Title: Pseudomonas putida PP_0619 – Branched-chain amino acid ABC transporter, periplasmic amino acid-binding protein

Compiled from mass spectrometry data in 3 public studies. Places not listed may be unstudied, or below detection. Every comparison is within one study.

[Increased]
- CRISPRi of PP_0812, PP_0815 vs control strain [Pseudomonas putida KT2440 isoprenol-producing CRISPRi strains]: 4.5-fold (n=3)
- CRISPRi of PP_0813, PP_0814 vs control strain [Pseudomonas putida KT2440 isoprenol-producing CRISPRi strains]: 3.4-fold (n=3)
- CRISPRi PP_0368+PP_0437 vs control strain [Pseudomonas putida KT2440 CRISPRi strains engineered for isoprenol production]: 7-fold (n=3)
- CRISPRi PP_0368+PP_0751+PP_0813 vs control strain [Pseudomonas putida KT2440 CRISPRi strains engineered for isoprenol production]: 6-fold (n=3)
- CRISPRi PP_0368+PP_0812+PP_0814 vs control strain [Pseudomonas putida KT2440 CRISPRi strains engineered for isoprenol production]: 6.5-fold (n=3)
- CRISPRi PP_0368+PP_0812+PP_0815+PP_2136 vs control strain [Pseudomonas putida KT2440 CRISPRi strains engineered for isoprenol production]: 3.2-fold (n=3); this study has 3 more such comparisons

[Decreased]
- L-malate added to D-alanine vs D-alanine alone [engineered Pseudomonas putida KT2440 strain grown in M9 minimal medium]: quantified only in alanine (n=3)
- 0.5 uM PQQ vs DMSO, start-phase culture [Pseudomonas putida KT2440 cells]: 1.8-fold (n=4)
- 50 uM PQQ vs DMSO, start-phase culture [Pseudomonas putida KT2440 cells]: 3.3-fold (n=4)